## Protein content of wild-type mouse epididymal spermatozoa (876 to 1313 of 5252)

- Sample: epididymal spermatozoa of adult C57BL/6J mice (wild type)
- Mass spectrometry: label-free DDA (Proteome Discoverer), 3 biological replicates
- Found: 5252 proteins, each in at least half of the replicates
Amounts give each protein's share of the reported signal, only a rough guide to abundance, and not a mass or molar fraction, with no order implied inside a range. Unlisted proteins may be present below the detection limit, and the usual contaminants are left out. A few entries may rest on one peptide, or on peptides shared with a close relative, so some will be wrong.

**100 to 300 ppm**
- Ak9 (Adenylate kinase 9)
- C3 (Complement C3)
- Gas8 (Dynein regulatory complex subunit 4)
- Pls3 (Plastin-3)
- Ptpn6 (Tyrosine-protein phosphatase non-receptor type 6)
- Sec22b (Vesicle-trafficking protein SEC22b)
- Spink2 (Serine protease inhibitor Kazal-type 2)

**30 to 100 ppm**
- 1700034E13Rik (RIKEN cDNA 1700034E13 gene)
- 4930544G11Rik (RIKEN cDNA 4930544G11 gene)
- Aars1 (Alanine--tRNA ligase, cytoplasmic)
- Abcc12 (ATP-binding cassette sub-family C member 12)
- Abcd3 (ATP-binding cassette sub-family D member 3)
- Acaa1a (3-ketoacyl-CoA thiolase A, peroxisomal)
- Acaa2 (3-ketoacyl-CoA thiolase, mitochondrial)
- Acaca (Acetyl-CoA carboxylase 1)
- Acad8 (Acyl-Coenzyme A dehydrogenase family, member 8)
- Acadm (Medium-chain specific acyl-CoA dehydrogenase, mitochondrial)
- Acadsb (Short/branched chain specific acyl-CoA dehydrogenase, mitochondrial)
- Acot2 (Acyl-coenzyme A thioesterase 2, mitochondrial)
- Acp6 (Lysophosphatidic acid phosphatase type 6)
- Actr3 (Actin-related protein 3)
- Adam34 (A disintegrin and metallopeptidase domain 34)
- Adrm1 (Proteasomal ubiquitin receptor ADRM1)
- Afg3l1 (Mitochondrial inner membrane m-AAA protease component AFG3L1)
- Agpat3 (1-acyl-sn-glycerol-3-phosphate acyltransferase gamma)
- Aifm1 (Apoptosis-inducing factor, mitochondrion-associated 1)
- Ak8 (Adenylate kinase 8)
- Akap3 (A-kinase anchor protein 3)
- Akr1c13 (Aldo-keto reductase family 1 member C13)
- Akr1c19 (Aldo-keto reductase family 1, member C19)
- Aldh1a2 (Retinal dehydrogenase 2)
- Aldh3a2 (Aldehyde dehydrogenase)
- Aldh5a1 (Succinate-semialdehyde dehydrogenase, mitochondrial)
- Aldh7a1 (Alpha-aminoadipic semialdehyde dehydrogenase)
- Ap1b1 (AP complex subunit beta)
- Ap1g1 (AP-1 complex subunit gamma)
- Ap2m1 (AP-2 complex subunit mu)
- Apoe (Apolipoprotein E)
- Aqp7 (Aquaporin-7)
- Arf6 (ADP-ribosylation factor 6)
- Armc12 (Armadillo repeat-containing protein 12)
- Armh2 (Armadillo-like helical domain containing 2)
- Arrdc5 (Arrestin domain-containing protein 5)
- Asah1 (Acid ceramidase)
- Atad3a (ATPase family AAA domain-containing protein 3A)
- Atp1a1 (Sodium/potassium-transporting ATPase subunit alpha-1)
- Atp5pf (ATP synthase peripheral stalk subunit F6, mitochondrial)
- Atp6v1h (V-type proton ATPase subunit H)
- Bcs1l (Mitochondrial chaperone BCS1)
- Blvrb (Flavin reductase (NADPH))
- Cad (Carbamoyl-phosphate synthetase 2, aspartate transcarbamylase, and dihydroorotase)
- Cald1 (Caldesmon 1)
- Calu (Calumenin)
- Capg (Capping actin protein, gelsolin like)
- Capn11 (Calpain-11)
- Capns1 (Calpain small subunit 1)
- Capzb (F-actin-capping protein subunit beta)
- Cat (Catalase)
- Catsper2 (Cation channel, sperm associated 2)
- Catsperd (Cation channel sperm-associated auxiliary subunit delta)
- Catsperz (Cation channel sperm-associated auxiliary subunit zeta)
- Cavin1 (Caveolae-associated protein 1)
- Ccdc27 (Coiled-coil domain-containing protein 27)
- Ccdc62 (Coiled-coil domain-containing protein 62)
- Cct6b (T-complex protein 1 subunit zeta-2)
- Cct8l1 (Chaperonin containing TCP1 subunit 8-like 1)
- Cd59b (CD59B glycoprotein)
- Cdc37 (Hsp90 co-chaperone Cdc37)
- Cdc42 (Cell division control protein 42 homolog)
- Cdh1 (Cadherin-1)
- Cfap144 (Cilia- and flagella-associated protein 144)
- Cfap210 (Cilia- and flagella- associated protein 210)
- Cfap276 (Cilia- and flagella-associated protein 276)
- Cfap43 (Cilia- and flagella-associated protein 43)
- Cfap44 (Cilia- and flagella-associated protein 44)
- Cfap96 (Cilia-and flagella-associated protein 96)
- Chchd3 (MICOS complex subunit Mic19)
- Chit1 (Chitotriosidase-1)
- Chpf (Chondroitin sulfate synthase 2)
- Cimip1 (Ciliary microtubule inner protein 1)
- Cimip3 (Ciliary microtubule inner protein 3)
- Ckmt1 (Creatine kinase U-type, mitochondrial)
- Clca3a2 (Chloride channel accessory 3A2)
- Clic1 (Chloride intracellular channel protein 1)
- Clpb (Mitochondrial disaggregase)
- Cnpy2 (Protein canopy homolog 2)
- Coasy (Bifunctional coenzyme A synthase)
- Col14a1 (Collagen, type XIV, alpha 1)
- Col18a1 (Collagen, type XVIII, alpha 1)
- Copa (Coatomer subunit alpha)
- Cops3 (COP9 signalosome complex subunit 3)
- Cops4 (COP9 signalosome complex subunit 4)
- Cotl1 (Coactosin-like protein)
- Cox6b1 (Cytochrome c oxidase subunit 6B1)
- Cox7a2 (Cytochrome c oxidase subunit 7A2, mitochondrial)
- Cox7c (Cytochrome c oxidase subunit 7C, mitochondrial)
- Cpt1a (Carnitine O-palmitoyltransferase 1, liver isoform)
- Creld2 (Protein disulfide isomerase Creld2)
- Crisp2 (Cysteine-rich secretory protein 2)
- Crot (Peroxisomal carnitine O-octanoyltransferase)
- Ctbp2 (C-terminal-binding protein 2)
- Ctdspl2 (CTD small phosphatase-like protein 2)
- Ctnna1 (Catenin alpha-1)
- Ctps1 (CTP synthase 1)
- Ctsd (Cathepsin D)
- Cyb5r2 (NADH-cytochrome b5 reductase 2)
- Cylc1 (Cylicin-1)
- Czib (CXXC motif containing zinc binding protein)
- Dazap1 (DAZ-associated protein 1)
- Dbi (Acyl-CoA-binding protein)
- Ddx5 (Probable ATP-dependent RNA helicase DDX5)
- Defb2 (Beta-defensin 2)
- Defb42 (Beta-defensin 42)
- Defb48 (Beta-defensin 42)
- Defb9 (Beta-defensin 9)
- Des (Desmin)
- Dguok (Deoxyguanosine kinase, mitochondrial)
- Dhx9 (RNA helicase)
- Dnai4 (Dynein axonemal intermediate chain 4)
- Dnai7 (Dynein axonemal intermediate chain 7)
- Dnaja2 (DnaJ homolog subfamily A member 2)
- Dnajb13 (DnaJ homolog subfamily B member 13)
- Dnajc10 (DnaJ homolog subfamily C member 10)
- Dnajc11 (DnaJ homolog subfamily C member 11)
- Dnajc13 (DnaJ heat shock protein family (Hsp40) member C13)
- Dnajc3 (DnaJ homolog subfamily C member 3)
- Dpp4 (Dipeptidyl peptidase 4)
- Dpy19l1 (Protein C-mannosyl-transferase DPY19L1)
- Echdc1 (Ethylmalonyl-CoA decarboxylase)
- Ecpas (Proteasome adapter and scaffold protein ECM29)
- Eddm13 (Epididymal protein 13)
- Eef1b2 (Eukaryotic translation elongation factor 1 beta 2)
- Efhc1 (EF-hand domain (C-terminal) containing 1)
- Efhc2 (EF-hand domain-containing family member C2)
- Eif2b2 (Translation initiation factor eIF2B subunit beta)
- Eif3b (Eukaryotic translation initiation factor 3 subunit B)
- Eif3c (Eukaryotic translation initiation factor 3 subunit C)
- Eif5a (Eukaryotic translation initiation factor 5A)
- Elob (Elongin-B)
- Eloc (Elongin-C)
- Eno3 (Beta-enolase)
- Enoph1 (Enolase-phosphatase E1)
- Epcam (Epithelial cell adhesion molecule)
- Ephx1 (Epoxide hydrolase)
- Ephx2 (Bifunctional epoxide hydrolase 2)
- Eps15 (Epidermal growth factor receptor pathway substrate 15)
- Etfa (Electron transfer flavoprotein subunit alpha, mitochondrial)
- Faah (Fatty-acid amide hydrolase 1)
- Fahd1 (Oxaloacetate tautomerase FAHD1, mitochondrial)
- Fam3c (FAM3 metabolism regulating signaling molecule C)
- Fam3d (Protein FAM3D)
- Fdxr (NADPH:adrenodoxin oxidoreductase, mitochondrial)
- Fech (Ferrochelatase)
- Fer1l5 (Fer-1-like protein 5)
- Fkbp15 (FK506-binding protein 15)
- Fkbp1a (Peptidyl-prolyl cis-trans isomerase FKBP1A)
- Fkbp4 (Peptidyl-prolyl cis-trans isomerase FKBP4)
- Flad1 (FAD synthase)
- Fmo2 (Dimethylaniline monooxygenase [N-oxide-forming] 2)
- Fsip2 (Fibrous sheath-interacting protein 2)
- Fut1 (L-Fucosyltransferase)
- Galnt3 (Polypeptide N-acetylgalactosaminyltransferase 3)
- Gars1 (Glycine--tRNA ligase)
- Gcdh (Glutaryl-CoA dehydrogenase, mitochondrial)
- Gclc (Glutamate--cysteine ligase catalytic subunit)
- Gde1 (Glycerophosphodiester phosphodiesterase 1)
- Ggct (Gamma-glutamylcyclotransferase)
- Ggh (Gamma-glutamyl hydrolase)
- Glipr1l3 (GLI pathogenesis-related 1 like 3)
- Glo1 (Lactoylglutathione lyase)
- Glul (Glutamine synthetase)
- Glyctk (Glycerate kinase)
- Gnb2 (Guanine nucleotide-binding protein G(I)/G(S)/G(T) subunit beta-2)
- Gnpat (Dihydroxyacetone phosphate acyltransferase)
- Gps1 (COP9 signalosome complex subunit 1)
- Gpx3 (Glutathione peroxidase 3)
- Grhpr (Glyoxylate reductase/hydroxypyruvate reductase)
- Gsta3 (Glutathione S-transferase A3)
- Gstk1 (Glutathione S-transferase kappa 1)
- Gsto2 (Glutathione S-transferase omega-2)
- Gstt2 (Glutathione S-transferase theta-2)
- Gstt3 (Glutathione S-transferase theta-3)
- Gusb (Beta-glucuronidase)
- Gzmn (Granzyme N)
- H2ac20 (Histone H2A type 2-C)
- Hdhd3 (Haloacid dehalogenase-like hydrolase domain-containing protein 3)
- Hexa (Beta-hexosaminidase subunit alpha)
- Hnrnpm (Heterogeneous nuclear ribonucleoprotein M)
- Hp1bp3 (Heterochromatin protein 1-binding protein 3)
- Hsdl2 (Hydroxysteroid dehydrogenase-like protein 2)
- Hspb9 (Heat shock protein, alpha-crystallin-related, B9)
- Hspbp1 (Hsp70-binding protein 1)
- Hydin (Hydrocephalus-inducing protein)
- Iars1 (Isoleucine--tRNA ligase, cytoplasmic)
- Iba57 (Iron-sulfur cluster assembly factor IBA57, mitochondrial)
- Idi1 (Isopentenyl-diphosphate Delta-isomerase 1)
- Ilk (Scaffold protein ILK)
- Ilvbl (2-hydroxyacyl-CoA lyase 2)
- Immp1l (Mitochondrial inner membrane protease subunit 1)
- Inpp5a (inositol-polyphosphate 5-phosphatase)
- Ipo4 (Importin-4)
- Iqca1l (IQ and AAA domain-containing protein 1-like)
- Iqcn (IQ motif containing N)
- Isca1 (Iron-sulfur cluster assembly 1 homolog, mitochondrial)
- Iscu (Iron-sulfur cluster assembly enzyme ISCU)
- Isyna1 (Inositol-3-phosphate synthase 1)
- Itgb1 (Integrin beta-1)
- Itm2b (Integral membrane protein 2B)
- Kars1 (Lysine--tRNA ligase)
- Kcnu1 (Potassium channel subfamily U member 1)
- Kif9 (Kinesin-like protein)
- Kpnb1 (Importin subunit beta-1)
- Kyat1 (Kynurenine--oxoglutarate transaminase 1)
- Lancl1 (Glutathione S-transferase LANCL1)
- Lars1 (Leucine--tRNA ligase, cytoplasmic)
- Lars2 (Probable leucine--tRNA ligase, mitochondrial)
- Lcn12 (Epididymal-specific lipocalin-12)
- Lcp1 (Plastin-2)
- Letm2 (LETM1 domain-containing protein LETM2, mitochondrial)
- Lipf (Gastric triacylglycerol lipase)
- Lman1 (Protein ERGIC-53)
- Lmnb2 (Lamin B2)
- Lrpap1 (Alpha-2-macroglobulin receptor-associated protein)
- Lrrc34 (Leucine-rich repeat-containing protein 34)
- Lrrc59 (Leucine-rich repeat-containing protein 59)
- Ly6f (Lymphocyte antigen 6F)
- Ly6g5c (Lymphocyte antigen 6 complex locus protein G5c)
- Ly6k (Lymphocyte antigen 6K)
- Macroh2a1 (Core histone macro-H2A.1)
- Magea14 (1700080O16Rik protein)
- Maoa (Amine oxidase [flavin-containing] A)
- Mapre2 (Microtubule-associated protein, RP/EB family, member 2)
- Mccc1 (Methylcrotonoyl-CoA carboxylase subunit alpha, mitochondrial)
- Mccc2 (Methylcrotonoyl-CoA carboxylase beta chain, mitochondrial)
- Mfge8 (Lactadherin)
- Mgll (Monoglyceride lipase)
- Micos10 (MICOS complex subunit Mic10)
- Mipep (Mitochondrial intermediate peptidase)
- Mlec (Malectin)
- Mme (Neprilysin)
- Mmut (Methylmalonyl-CoA mutase, mitochondrial)
- Mns1 (Meiosis-specific nuclear structural protein 1)
- Mogs (Mannosyl-oligosaccharide glucosidase)
- Mroh4 (Maestro heat-like repeat family member 4)
- Msn (Moesin)
- Mtfp1 (Mitochondrial fission process protein 1)
- Mthfd2 (Bifunctional methylenetetrahydrofolate dehydrogenase/cyclohydrolase, mitochondrial)
- Mtx2 (Metaxin-2)
- Mybpc2 (Myosin-binding protein C, fast-type)
- Myh10 (Myosin, heavy polypeptide 10, non-muscle)
- Myl6 (Myosin light polypeptide 6)
- Myl9 (Myosin regulatory light polypeptide 9)
- Myo1d (Unconventional myosin-Id)
- Napa (Alpha-soluble NSF attachment protein)
- Ncl (Nucleolin)
- Ndufa4 (Cytochrome c oxidase subunit NDUFA4)
- Ndufab1 (Acyl carrier protein)
- Ndufb3 (NADH dehydrogenase [ubiquinone] 1 beta subcomplex subunit 3)
- Ndufb6 (NADH dehydrogenase [ubiquinone] 1 beta subcomplex subunit 6)
- Ndufb8 (NADH dehydrogenase [ubiquinone] 1 beta subcomplex subunit 8, mitochondrial)
- Ndufc2 (NADH dehydrogenase [ubiquinone] 1 subunit C2)
- Ndufs4 (NADH dehydrogenase [ubiquinone] iron-sulfur protein 4, mitochondrial)
- Ndufs7 (NADH dehydrogenase [ubiquinone] iron-sulfur protein 7, mitochondrial)
- Nipsnap2 (Glioblastoma amplified sequence)
- Nploc4 (Nuclear protein localization protein 4 homolog)
- Npm1 (Nucleophosmin)
- Nqo2 (Ribosyldihydronicotinamide dehydrogenase [quinone])
- Nrdc (Nardilysin)
- Nucb1 (Nucleobindin-1)
- Nudt16l2 (U8 snoRNA-decapping enzyme)
- Nudt18 (8-oxo-dGDP phosphatase NUDT18)
- Numa1 (Nuclear mitotic apparatus protein 1)
- Nup155 (Nuclear pore complex protein Nup155)
- Odad3 (Coiled-coil domain-containing protein 151)
- Ogdhl (oxoglutarate dehydrogenase (succinyl-transferring))
- Opa1 (Dynamin-like GTPase OPA1, mitochondrial)
- Pabpc1 (Polyadenylate-binding protein 1)
- Pate6 (Prostate and testis expressed 6)
- Pcbp1 (Poly(rC)-binding protein 1)
- Pccb (Propionyl-CoA carboxylase beta chain, mitochondrial)
- Pde10a (cAMP and cAMP-inhibited cGMP 3',5'-cyclic phosphodiesterase 10A)
- Pdia5 (Protein disulfide-isomerase A5)
- Pdilt (Protein disulfide-isomerase-like protein of the testis)
- Pdp1 ([Pyruvate dehydrogenase [acetyl-transferring]]-phosphatase 1, mitochondrial)
- Pdpk1 (3-phosphoinositide-dependent protein kinase 1)
- Pfn1 (Profilin-1)
- Pgap1 (GPI inositol-deacylase)
- Pgs1 (CDP-diacylglycerol--glycerol-3-phosphate 3-phosphatidyltransferase, mitochondrial)
- Phactr2 (Phosphatase and actin regulator)
- Phgdh (D-3-phosphoglycerate dehydrogenase)
- Plcd4 (1-phosphatidylinositol 4,5-bisphosphate phosphodiesterase delta-4)
- Plin3 (Perilipin-3)
- Pnpla8 (Calcium-independent phospholipase A2-gamma)
- Ppa1 (Inorganic pyrophosphatase)
- Ppif (Peptidyl-prolyl cis-trans isomerase F, mitochondrial)
- Ppp4c (Serine/threonine-protein phosphatase 4 catalytic subunit)
- Ppt1 (Palmitoyl-protein thioesterase 1)
- Prss52 (Serine protease 52)
- Prss55 (Serine protease 55)
- Psma7 (Proteasome subunit alpha type-7)
- Psmd5 (26S proteasome non-ATPase regulatory subunit 5)
- Psme2 (Proteasome activator complex subunit 2)
- Ptgr1 (Prostaglandin reductase 1)
- Ptpmt1 (Phosphatidylglycerophosphatase and protein-tyrosine phosphatase 1)
- Q91V76 (Ester hydrolase C11orf54 homolog)
- Qars1 (Glutamine--tRNA ligase)
- Rab10 (Ras-related protein Rab-10)
- Rab4b (Ras-related protein Rab-4B)
- Rab6a (Ras-related protein Rab-6A)
- Rab7a (Ras-related protein Rab-7a)
- Rab8a (Ras-related protein Rab-8A)
- Rabggta (Geranylgeranyl transferase type-2 subunit alpha)
- Rac1 (Rac family small GTPase 1)
- Rad23b (UV excision repair protein RAD23 homolog B)
- Rae1 (mRNA export factor)
- Ran (GTP-binding nuclear protein Ran)
- Rap1a (Ras-related protein Rap-1A)
- Rbbp9 (Serine hydrolase RBBP9)
- Rdh11 (Retinol dehydrogenase 11)
- Rexo2 (Oligoribonuclease, mitochondrial)
- Rida (2-iminobutanoate/2-iminopropanoate deaminase)
- Rmdn1 (Regulator of microtubule dynamics protein 1)
- Rnf169 (E3 ubiquitin-protein ligase RNF169)
- Rpl11 (Large ribosomal subunit protein uL5)
- Rpl13 (Large ribosomal subunit protein eL13)
- Rpl13a (Large ribosomal subunit protein uL13)
- Rpl14 (Large ribosomal subunit protein eL14)
- Rpl15 (Large ribosomal subunit protein eL15)
- Rpl18 (Large ribosomal subunit protein eL18)
- Rpl22 (Large ribosomal subunit protein eL22)
- Rpl23a (Large ribosomal subunit protein uL23)
- Rpl26 (Ribosomal protein L26)
- Rpl27 (Large ribosomal subunit protein eL27)
- Rpl8 (Large ribosomal subunit protein uL2)
- Rps10 (Small ribosomal subunit protein eS10)
- Rps12 (40S ribosomal protein S12)
- Rps13 (Small ribosomal subunit protein uS15)
- Rps14 (Small ribosomal subunit protein uS11)
- Rps15a (Small ribosomal subunit protein uS8)
- Rps17 (Small ribosomal subunit protein eS17)
- Rps20 (Small ribosomal subunit protein uS10)
- Rps21 (Small ribosomal subunit protein eS21)
- Rps25 (40S ribosomal protein S25)
- Rps5 (Small ribosomal subunit protein uS7)
- Rps7 (Small ribosomal subunit protein eS7)
- Rtn3 (Reticulon-3)
- Sacm1l (Phosphatidylinositol-3-phosphatase SAC1)
- Sec31a (Protein transport protein Sec31A)
- Selenow (Selenoprotein W)
- Sephs2 (Selenide, water dikinase 2)
- Serpina1d (Alpha-1-antitrypsin 1-4)
- Serpina1e (Alpha-1-antitrypsin 1-5)
- Serpinb6a (Serpin B6)
- Sgta (Small glutamine-rich tetratricopeptide repeat-containing protein alpha)
- Sh3bgrl3 (SH3 domain-binding glutamic acid-rich-like protein 3)
- Sh3gl3 (SH3-domain GRB2-like 3)
- Slc13a5 (Na(+)/citrate cotransporter)
- Slc25a1 (Tricarboxylate transport protein, mitochondrial)
- Slc25a12 (Electrogenic aspartate/glutamate antiporter SLC25A12, mitochondrial)
- Slc25a54 (Solute carrier family 25, member 54)
- Slc26a8 (Solute carrier family 26, member 8)
- Slc30a1 (Proton-coupled zinc antiporter SLC30A1)
- Slc30a9 (Proton-coupled zinc antiporter SLC30A9, mitochondrial)
- Slc3a2 (Amino acid transporter heavy chain SLC3A2)
- Slc44a5 (Choline transporter-like protein 5)
- Slc4a1 (Band 3 anion transport protein)
- Slc8a2 (Sodium/calcium exchanger 2)
- Smc6 (Structural maintenance of chromosomes protein 6)
- Smcp (Sperm mitochondrial-associated cysteine-rich protein)
- Snd1 (Staphylococcal nuclease domain-containing protein 1)
- Snrnp200 (U5 small nuclear ribonucleoprotein 200 kDa helicase)
- Spag17 (Sperm-associated antigen 17)
- Spata20 (Spermatogenesis-associated protein 20)
- Spata33 (Spermatogenesis associated 33)
- Spcs2 (Signal peptidase complex subunit 2)
- Spef2 (Sperm flagellar protein 2)
- Spg7 (SPG7, paraplegin matrix AAA peptidase subunit)
- Spink5 (Serine peptidase inhibitor, Kazal type 5)
- Spint4 (Kunitz-type protease inhibitor 4)
- Spmap2 (Sperm microtubule associated protein 2)
- Spmip8 (Sperm microtubule inner protein 8)
- Sptbn1 (Spectrin beta chain, non-erythrocytic 1)
- Srpk2 (non-specific serine/threonine protein kinase)
- Srrt (Serrate RNA effector molecule homolog)
- Stard6 (StAR-related lipid transfer protein 6)
- Stip1 (Stress-induced-phosphoprotein 1)
- Stom (Stomatin)
- Stt3b (dolichyl-diphosphooligosaccharide--protein glycotransferase)
- Sub1 (Activated RNA polymerase II transcriptional coactivator p15)
- Sugt1 (Protein SGT1 homolog)
- Tagln2 (Transgelin-2)
- Tbl2 (Transducin beta-like protein 2)
- Tcerg1 (Transcription elongation regulator 1)
- Tcp11 (T-complex protein 11)
- Tekt1 (Tektin-1)
- Tex54 (Testis-expressed protein 54)
- Tex55 (Testis-specific expressed protein 55)
- Tfam (Transcription factor A, mitochondrial)
- Timm50 (Mitochondrial import inner membrane translocase subunit TIM50)
- Tiprl (TIP41-like protein)
- Tm9sf3 (Transmembrane 9 superfamily member 3)
- Tmco1 (Calcium load-activated calcium channel)
- Tmed2 (Transmembrane p24 trafficking protein 2)
- Tmed4 (Transmembrane emp24 domain-containing protein 4)
- Tmed9 (Transmembrane emp24 domain-containing protein 9)
- Tollip (Toll-interacting protein)
- Tpk1 (Thiamine pyrophosphokinase 1)
- Tpm2 (Tropomyosin 2, beta)
- Tpm3 (Tropomyosin 3, gamma)
- Trnt1 (CCA tRNA nucleotidyltransferase 1, mitochondrial)
- Tsc22d1 (TSC22 domain family protein 1)
- Tubb5 (Tubulin beta-5 chain)
- Txndc5 (protein disulfide-isomerase)
- Txnrd1 (Thioredoxin reductase 1, cytoplasmic)
- Txnrd3 (Thioredoxin reductase 3)
- Uba3 (NEDD8-activating enzyme E1 catalytic subunit)
- Uba6 (Ubiquitin-like modifier-activating enzyme 6)
- Ubac2 (Ubiquitin-associated domain-containing protein 2)
- Ube2d2 (Ubiquitin-conjugating enzyme E2 D2)
- Ube2l3 (Ubiquitin-conjugating enzyme E2L 3)
- Ube2m (NEDD8-conjugating enzyme Ubc12)
- Ube3a (Ubiquitin-protein ligase E3A)
- Ubl4a (Ubiquitin-like protein 4A)
- Ubl4b (Ubiquitin-like protein 4B)
- Ubtd2 (Ubiquitin domain-containing protein 2)
- Ubxn11 (UBX domain-containing protein 11)
- Ubxn6 (UBX domain-containing protein 6)
- Urod (Uroporphyrinogen decarboxylase)
- Usp14 (Ubiquitin carboxyl-terminal hydrolase)
- Vamp2 (Vesicle-associated membrane protein 2)
- Vmn1r84 (Vomeronasal type-1 receptor)
- Washc4 (WASH complex subunit 4)
- Wdr77 (Methylosome protein WDR77)
- Wfdc16 (WAP four-disulfide core domain 16)
- Xpo1 (Exportin-1)
- Xpo7 (Exportin 7)
- Ywhab (14-3-3 protein beta/alpha)
- Ywhaq (14-3-3 protein theta)